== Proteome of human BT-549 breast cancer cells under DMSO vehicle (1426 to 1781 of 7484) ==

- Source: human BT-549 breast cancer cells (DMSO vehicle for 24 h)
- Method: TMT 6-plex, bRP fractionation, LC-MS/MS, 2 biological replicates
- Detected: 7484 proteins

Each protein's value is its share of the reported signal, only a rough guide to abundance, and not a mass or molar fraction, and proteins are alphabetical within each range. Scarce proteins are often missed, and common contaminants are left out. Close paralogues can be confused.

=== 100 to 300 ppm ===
- L-aminoadipate-semialdehyde dehydrogenase-phosphopantetheinyl transferase (AASDHPPT)
- ATP-binding cassette sub-family D member 3 (ABCD3)
- ATP-binding cassette sub-family F member 3 (ABCF3)
- Complex I assembly factor ACAD9, mitochondrial (ACAD9)
- Arf-GAP with coiled-coil, ANK repeat and PH domain-containing protein 2 (ACAP2)
- Golgi resident protein GCP60 (ACBD3)
- Long-chain-fatty-acid--CoA ligase 1 (ACSL1)
- Disintegrin and metalloproteinase domain-containing protein 10 (ADAM10)
- Adhesion G protein-coupled receptor L2 (ADGRL2)
- Adenylosuccinate synthetase isozyme 2 (ADSS2)
- Protein argonaute-2 (AGO2)
- S-adenosylhomocysteine hydrolase-like protein 1 (AHCYL1)
- Aminoacyl tRNA synthase complex-interacting multifunctional protein 2 (AIMP2)
- AH receptor-interacting protein (AIP)
- A-kinase anchor protein 8-like (AKAP8L)
- RAC-beta serine/threonine-protein kinase (AKT2)
- 5-aminolevulinate synthase, non-specific, mitochondrial (ALAS1)
- Aldehyde dehydrogenase family 3 member A2 (ALDH3A2)
- AP-1 complex subunit beta-1 (AP1B1)
- ADP-ribosylation factor GTPase-activating protein 3 (ARFGAP3)
- Arfaptin-1 (ARFIP1)
- Rho GTPase-activating protein 12 (ARHGAP12)
- Rho GTPase-activating protein 17 (ARHGAP17)
- Rho GTPase-activating protein 21 (ARHGAP21)
- Rho GTPase-activating protein 35 (ARHGAP35)
- Armadillo repeat-containing protein 6 (ARMC6)
- Actin-related protein 2/3 complex subunit 1B (ARPC1B)
- Actin-related protein 2/3 complex subunit 5 (ARPC5)
- Asparagine synthetase [glutamine-hydrolyzing] (ASNS)
- ATPase family AAA domain-containing protein 3A (ATAD3A)
- Copper transport protein ATOX1 (ATOX1)
- Phospholipid-transporting ATPase IG (ATP11C)
- Calcium-transporting ATPase type 2C member 1 (ATP2C1)
- ATP synthase F(1) complex subunit delta, mitochondrial (ATP5F1D)
- ATPase inhibitor, mitochondrial (ATP5IF1)
- ATP synthase peripheral stalk subunit OSCP, mitochondrial (ATP5PO)
- Ataxin-10 (ATXN10)
- Large proline-rich protein BAG6 (BAG6)
- Biliverdin reductase A (BLVRA)
- 3'(2'),5'-bisphosphate nucleotidase 1 (BPNT1)
- Basigin (BSG)
- TATA-binding protein-associated factor 172 (BTAF1)
- Mitotic checkpoint protein BUB3 (BUB3)
- Calcium-binding and coiled-coil domain-containing protein 1 (CALCOCO1)
- Histone-arginine methyltransferase CARM1 (CARM1)
- Peripheral plasma membrane protein CASK (CASK)
- Catalase (CAT)
- Chromobox protein homolog 3 (CBX3)
- Coiled-coil and C2 domain-containing protein 1A (CC2D1A)
- Coiled-coil and C2 domain-containing protein 1B (CC2D1B)
- Coiled-coil domain-containing protein 124 (CCDC124)
- Coiled-coil domain-containing protein 93 (CCDC93)
- CD63 antigen (CD63)
- Cell division control protein 42 homolog (CDC42)
- Cadherin-11 (CDH11)
- CCAAT/enhancer-binding protein zeta (CEBPZ)
- CUGBP Elav-like family member 1 (CELF1)
- Cell surface hyaluronidase CEMIP2 (CEMIP2)
- Centrosomal protein of 131 kDa (CEP131)
- Chromodomain-helicase-DNA-binding protein 1-like (CHD1L)
- Chromodomain-helicase-DNA-binding protein 2 (CHD2)
- Calcium homeostasis endoplasmic reticulum protein (CHERP)
- Charged multivesicular body protein 1a (CHMP1A)
- Charged multivesicular body protein 2a (CHMP2A)
- Charged multivesicular body protein 4b (CHMP4B)
- Anamorsin (CIAPIN1)
- Protein CIP2A (CIP2A)
- E7EW49_HUMAN CLIP-associating protein 2 (CLASP2)
- Clathrin interactor 1 (CLINT1)
- ATP-dependent clpX-like chaperone, mitochondrial (CLPX)
- Clathrin light chain B (CLTB)
- UMP-CMP kinase (CMPK1)
- Contactin-associated protein 1 (CNTNAP1)
- Coatomer subunit epsilon (COPE)
- COP9 signalosome complex subunit 3 (COPS3)
- Coronin-1A (CORO1A)
- Cytochrome c oxidase subunit 4 isoform 1, mitochondrial (COX4I1)
- Cytochrome c oxidase subunit 5B, mitochondrial (COX5B)
- Cleavage and polyadenylation specificity factor subunit 2 (CPSF2)
- Adapter molecule crk (CRK)
- Crk-like protein (CRKL)
- Tyrosine-protein kinase CSK (CSK)
- Casein kinase II subunit alpha (CSNK2A1)
- Cleavage stimulation factor subunit 3 (CSTF3)
- C-terminal-binding protein 2 (CTBP2)
- Cullin-4A (CUL4A)
- NADH-cytochrome b5 reductase 1 (CYB5R1)
- NADH-cytochrome b5 reductase 3 (CYB5R3)
- Cytochrome c1, heme protein, mitochondrial (CYC1)
- Small ribosomal subunit protein mS29 (DAP3)
- Drebrin-like protein (DBNL)
- Dynactin subunit 4 (DCTN4)
- Probable ATP-dependent RNA helicase DDX10 (DDX10)
- 2,4-dienoyl-CoA reductase [(3E)-enoyl-CoA-producing], mitochondrial (DECR1)
- DNA fragmentation factor subunit alpha (DFFA)
- Protein diaphanous homolog 2 (DIAPH2)
- Dihydrolipoyllysine-residue acetyltransferase component of pyruvate dehydrogenase complex, mitochondrial (DLAT)
- Dynamin-binding protein (DNMBP)
- Dedicator of cytokinesis protein 1 (DOCK1)
- Dynein light chain 1, cytoplasmic (DYNLL1)
- Probable rRNA-processing protein EBP2 (EBNA1BP2)
- Endothelial differentiation-related factor 1 (EDF1)
- EH domain-binding protein 1-like protein 1 (EHBP1L1)
- Interferon-induced, double-stranded RNA-activated protein kinase (EIF2AK2)
- Translation initiation factor eIF2B subunit gamma (EIF2B3)
- Eukaryotic translation initiation factor 3 subunit E (EIF3E)
- Eukaryotic translation initiation factor 3 subunit G (EIF3G)
- Eukaryotic translation initiation factor 3 subunit M (EIF3M)
- Emerin (EMD)
- Echinoderm microtubule-associated protein-like 1 (EML1)
- Ephrin type-A receptor 4 (EPHA4)
- Epidermal growth factor receptor substrate 15 (EPS15)
- Epidermal growth factor receptor substrate 15-like 1 (EPS15L1)
- DNA excision repair protein ERCC-6-like (ERCC6L)
- Erlin-1 (ERLIN1)
- RNA-binding protein EWS (EWSR1)
- Exocyst complex component 2 (EXOC2)
- Exocyst complex component 8 (EXOC8)
- FAS-associated factor 1 (FAF1)
- FAS-associated factor 2 (FAF2)
- Protein FAM91A1 (FAM91A1)
- Phenylalanine--tRNA ligase alpha subunit (FARSA)
- Squalene synthase (FDFT1)
- Four and a half LIM domains protein 2 (FHL2)
- FAD synthase (FLAD1)
- Fascin (FSCN1)
- Ferritin light chain (FTL)
- Ras GTPase-activating protein-binding protein 2 (G3BP2)
- GRB10-interacting GYF protein 2 (GIGYF2)
- ARF GTPase-activating protein GIT1 (GIT1)
- Lactoylglutathione lyase (GLO1)
- Glutaredoxin-3 (GLRX3)
- Guanine nucleotide-binding protein-like 1 (GNL1)
- Golgi-associated PDZ and coiled-coil motif-containing protein (GOPC)
- E9PCW1_HUMAN Golgi SNAP receptor complex member 1 (GOSR1)
- Phospholipid hydroperoxide glutathione peroxidase GPX4 (GPX4)
- Growth factor receptor-bound protein 2 (GRB2)
- Glycogen synthase kinase-3 alpha (GSK3A)
- Transcription initiation factor IIE subunit beta (GTF2E2)
- General transcription factor IIF subunit 2 (GTF2F2)
- General transcription factor 3C polypeptide 1 (GTF3C1)
- DnaJ homolog subfamily C member 14 (H0YHG0)
- Histone H1.10 (H1-10)
- HAUS augmin-like complex subunit 6 (HAUS6)
- Histone deacetylase 1 (HDAC1)
- Beta-hexosaminidase subunit beta (HEXB)
- Non-histone chromosomal protein HMG-14 (HMGN1)
- Non-histone chromosomal protein HMG-17 (HMGN2)
- Heterogeneous nuclear ribonucleoprotein A0 (HNRNPA0)
- Hypoxanthine-guanine phosphoribosyltransferase (HPRT1)
- 3-hydroxyacyl-CoA dehydrogenase type-2 (HSD17B10)
- Heat shock 70 kDa protein 14 (HSPA14)
- Inhibitor of nuclear factor kappa-B kinase subunit beta (IKBKB)
- NF-kappa-B essential modulator (IKBKG)
- Inverted formin-2 (INF2)
- Ras GTPase-activating-like protein IQGAP3 (IQGAP3)
- Iron-responsive element-binding protein 2 (IREB2)
- E3 ubiquitin-protein ligase Itchy homolog (ITCH)
- Intersectin-1 (ITSN1)
- KN motif and ankyrin repeat domain-containing protein 2 (KANK2)
- Kinesin heavy chain isoform 5A (KIF5A)
- Kin of IRRE-like protein 1 (KIRREL1)
- Keratin, type I cytoskeletal 18 (KRT18)
- Endoribonuclease LACTB2 (LACTB2)
- Lipoma-preferred partner (LPP)
- E3 ubiquitin-protein ligase LRSAM1 (LRSAM1)
- U6 snRNA-associated Sm-like protein LSm6 (LSM6)
- Macoilin (MACO1)
- Endoplasmic reticulum mannosyl-oligosaccharide 1,2-alpha-mannosidase (MAN1B1)
- Dual specificity mitogen-activated protein kinase kinase 2 (MAP2K2)
- Mitogen-activated protein kinase 1 (MAPK1)
- Mitogen-activated protein kinase 3 (MAPK3)
- MARCKS-related protein (MARCKSL1)
- Methyl-CpG-binding protein 2 (MECP2)
- LRP chaperone MESD (MESD)
- Hepatocyte growth factor receptor (MET)
- Mitochondrial genome maintenance exonuclease 1 (MGME1)
- Protein MON2 homolog (MON2)
- Large ribosomal subunit protein mL39 (MRPL39)
- Large ribosomal subunit protein mL62 (MRPL58)
- Small ribosomal subunit protein mS27 (MRPS27)
- Small ribosomal subunit protein mS35 (MRPS35)
- DNA mismatch repair protein Msh3 (MSH3)
- Myotrophin (MTPN)
- Unconventional myosin-X (MYO10)
- NAD(P)H-hydrate epimerase (NAXE)
- Nibrin (NBN)
- Nuclear cap-binding protein subunit 1 (NCBP1)
- Nuclear cap-binding protein subunit 3 (NCBP3)
- NADH dehydrogenase [ubiquinone] 1 alpha subcomplex subunit 10, mitochondrial (NDUFA10)
- Glycylpeptide N-tetradecanoyltransferase 1 (NMT1)
- Nucleolar complex protein 3 homolog (NOC3L)
- Nucleolar protein 6 (NOL6)
- Nucleolar protein 8 (NOL8)
- Neurogenic locus notch homolog protein 3 (NOTCH3)
- Cytosolic purine 5'-nucleotidase (NT5C2)
- Nucleobindin-1 (NUCB1)
- Nuclear ubiquitous casein and cyclin-dependent kinase substrate 1 (NUCKS1)
- NudC domain-containing protein 3 (NUDCD3)
- Kinetochore protein Nuf2 (NUF2)
- Nuclear pore complex protein Nup50 (NUP50)
- Ornithine aminotransferase, mitochondrial (OAT)
- 5-oxoprolinase (OPLAH)
- Protein OS-9 (OS9)
- Palladin (PALLD)
- Paralemmin-1 (PALM)
- 4'-phosphopantetheine phosphatase (PANK4)
- Bifunctional 3'-phosphoadenosine 5'-phosphosulfate synthase 1 (PAPSS1)
- Bifunctional 3'-phosphoadenosine 5'-phosphosulfate synthase 2 (PAPSS2)
- Poly(A)-specific ribonuclease PARN (PARN)
- Poly(rC)-binding protein 3 (PCBP3)
- Protein-L-isoaspartate(D-aspartate) O-methyltransferase (PCMT1)
- Programmed cell death protein 5 (PDCD5)
- Pyruvate dehydrogenase E1 component subunit beta, mitochondrial (PDHB)
- [Pyruvate dehydrogenase (acetyl-transferring)] kinase isozyme 3, mitochondrial (PDK3)
- Protein pelota homolog (PELO)
- Xaa-Pro dipeptidase (PEPD)
- Prefoldin subunit 2 (PFDN2)
- Profilin-2 (PFN2)
- Phosphopentomutase (PGM2)
- Phosphatidylinositol-binding clathrin assembly protein (PICALM)
- Phosphatidylinositol 3-kinase catalytic subunit type 3 (PIK3C3)
- Phosphatidylinositol 5-phosphate 4-kinase type-2 beta (PIP4K2B)
- Protein PML (PML)
- Phosphomannomutase 2 (PMM2)
- Polymerase delta-interacting protein 3 (POLDIP3)
- Peptidyl-prolyl cis-trans isomerase G (PPIG)
- Inositol hexakisphosphate and diphosphoinositol-pentakisphosphate kinase 2 (PPIP5K2)
- Protein phosphatase methylesterase 1 (PPME1)
- Serine/threonine-protein phosphatase PP1-gamma catalytic subunit (PPP1CC)
- Serine/threonine-protein phosphatase 1 regulatory subunit 10 (PPP1R10)
- Protein phosphatase 1 regulatory subunit 7 (PPP1R7)
- Protein phosphatase 3 catalytic subunit alpha (PPP3CA)
- Serine/threonine-protein phosphatase 2B catalytic subunit beta isoform (PPP3CB)
- Thioredoxin-dependent peroxide reductase, mitochondrial (PRDX3)
- Prolyl endopeptidase-like (PREPL)
- U4/U6 small nuclear ribonucleoprotein Prp31 (PRPF31)
- U4/U6 small nuclear ribonucleoprotein Prp4 (PRPF4)
- Ribose-phosphate pyrophosphokinase 1 (PRPS1)
- Protein PRRC2B (PRRC2B)
- Proteasome subunit alpha type-2 (PSMA2)
- Proteasome subunit alpha type-5 (PSMA5)
- Proteasome subunit beta type-1 (PSMB1)
- 26S proteasome non-ATPase regulatory subunit 10 (PSMD10)
- 26S proteasome non-ATPase regulatory subunit 4 (PSMD4)
- 26S proteasome non-ATPase regulatory subunit 8 (PSMD8)
- Small ribosomal subunit protein mS39 (PTCD3)
- Prostaglandin E synthase 2 (PTGES2)
- Prostaglandin reductase 1 (PTGR1)
- Parathymosin (PTMS)
- Tyrosine-protein phosphatase non-receptor type 14 (PTPN14)
- Transcriptional activator protein Pur-alpha (PURA)
- Periodic tryptophan protein 1 homolog (PWP1)
- Peroxidasin homolog (PXDN)
- Ras-related protein Rab-10 (RAB10)
- Ras-related protein Rab-11B (RAB11B)
- Ras-related protein Rab-1B (RAB1B)
- Ras-related protein Rab-2B (RAB2B)
- Ras-related protein Rab-32 (RAB32)
- Ras-related protein Rab-5C (RAB5C)
- Ras-related protein Rab-8A (RAB8A)
- Ras-related C3 botulinum toxin substrate 1 (RAC1)
- Splicing factor 45 (RBM17)
- RNA-binding protein 26 (RBM26)
- RNA-binding protein 27 (RBM27)
- RNA-binding protein 34 (RBM34)
- Replication factor C subunit 1 (RFC1)
- GTP-binding protein Rheb (RHEB)
- Roundabout homolog 1 (ROBO1)
- Protein XRP2 (RP2)
- Large ribosomal subunit protein eL19 (RPL19)
- Large ribosomal subunit protein eL29 (RPL29)
- Large ribosomal subunit protein eL36 (RPL36)
- Dolichyl-diphosphooligosaccharide--protein glycosyltransferase subunit 2 (RPN2)
- Regulation of nuclear pre-mRNA domain-containing protein 1B (RPRD1B)
- Regulation of nuclear pre-mRNA domain-containing protein 2 (RPRD2)
- Small ribosomal subunit protein uS11 (RPS14)
- Small ribosomal subunit protein eS28 (RPS28)
- Small ribosomal subunit protein uS14 (RPS29)
- Ribosomal protein S6 kinase alpha-3 (RPS6KA3)
- RNA transcription, translation and transport factor protein (RTRAF)
- Protein S100-A13 (S100A13)
- Deoxynucleoside triphosphate triphosphohydrolase SAMHD1 (SAMHD1)
- Saccharopine dehydrogenase-like oxidoreductase (SCCPDH)
- Secernin-1 (SCRN1)
- N-terminal kinase-like protein (SCYL1)
- Protein SDA1 homolog (SDAD1)
- Splicing factor 3A subunit 2 (SF3A2)
- Adapter SH3BGRL (SH3BGRL)
- Serine hydroxymethyltransferase, cytosolic (SHMT1)
- NAD-dependent protein deacetylase sirtuin-1 (SIRT1)
- Solute carrier family 12 member 2 (SLC12A2)
- Mitochondrial 2-oxoglutarate/malate carrier protein (SLC25A11)
- Electrogenic aspartate/glutamate antiporter SLC25A13, mitochondrial (SLC25A13)
- Anion exchange protein 2 (SLC4A2)
- Sodium bicarbonate cotransporter 3 (SLC4A7)
- WD40 repeat-containing protein SMU1 (SMU1)
- U5 small nuclear ribonucleoprotein 40 kDa protein (SNRNP40)
- U1 small nuclear ribonucleoprotein A (SNRPA)
- Sorting nexin-18 (SNX18)
- Sorting nexin-4 (SNX4)
- Sperm-associated antigen 5 (SPAG5)
- Sorcin (SRI)
- Spermidine synthase (SRM)
- Signal recognition particle receptor subunit alpha (SRPRA)
- Serine/arginine-rich splicing factor 6 (SRSF6)
- Spermatid perinuclear RNA-binding protein (STRBP)
- Striatin (STRN)
- Dolichyl-diphosphooligosaccharide--protein glycosyltransferase subunit STT3A (STT3A)
- Succinate--CoA ligase [ADP-forming] subunit beta, mitochondrial (SUCLA2)
- SURP and G-patch domain-containing protein 2 (SUGP2)
- SUN domain-containing protein 1 (SUN1)
- ATP-dependent RNA helicase SUPV3L1, mitochondrial (SUPV3L1)
- Symplekin (SYMPK)
- Syncoilin (SYNC)
- Transforming acidic coiled-coil-containing protein 1 (TACC1)
- Serine/threonine-protein kinase TAO1 (TAOK1)
- Protein TASOR (TASOR)
- TBC1 domain family member 2A (TBC1D2)
- Serine/threonine-protein kinase TBK1 (TBK1)
- Transcription elongation factor A protein-like 4 (TCEAL4)
- Teneurin-2 (TENM2)
- Protein TFG (TFG)
- THO complex subunit 5 (THOC5)
- Nucleolysin TIAR (TIAL1)
- G3V2F7_HUMAN HCG2044781 (TMEM189)
- Transmembrane protein 43 (TMEM43)
- Mitochondrial import receptor subunit TOM40 homolog (TOMM40)
- E3 ubiquitin/ISG15 ligase TRIM25 (TRIM25)
- E3 ubiquitin-protein ligase TRIM33 (TRIM33)
- TRIO and F-actin-binding protein (TRIOBP)
- tRNA (adenine(58)-N(1))-methyltransferase non-catalytic subunit TRM6 (TRMT6)
- Transformation/transcription domain-associated protein (TRRAP)
- Tubulin beta chain (TUBB)
- SUMO-conjugating enzyme UBC9 (UBE2I)
- NEDD8-conjugating enzyme Ubc12 (UBE2M)
- Ubiquitin-protein ligase E3A (UBE3A)
- UDP-glucose:glycoprotein glucosyltransferase 2 (UGGT2)
- Ubiquitin carboxyl-terminal hydrolase 15 (USP15)
- Ubiquitin carboxyl-terminal hydrolase 8 (USP8)
- Vasodilator-stimulated phosphoprotein (VASP)
- Vacuolar protein sorting-associated protein 11 homolog (VPS11)
- Intermembrane lipid transfer protein VPS13D (VPS13D)
- Vacuolar protein sorting-associated protein 29 (VPS29)
- Vacuolar protein-sorting-associated protein 36 (VPS36)
- Vacuolar protein sorting-associated protein 45 (VPS45)
- Vacuolar protein sorting-associated protein 4B (VPS4B)
- WW domain-binding protein 11 (WBP11)
- Ribosome biogenesis protein WDR12 (WDR12)
- WD repeat-containing protein 36 (WDR36)
- Transcriptional coactivator YAP1 (YAP1)
- YTH domain-containing family protein 3 (YTHDF3)
- Zinc finger CCCH domain-containing protein 18 (ZC3H18)
- MYND-type zinc finger-containing chromatin reader ZMYND8 (ZMYND8)
- Zyxin (ZYX)
- Zinc finger ZZ-type and EF-hand domain-containing protein 1 (ZZEF1)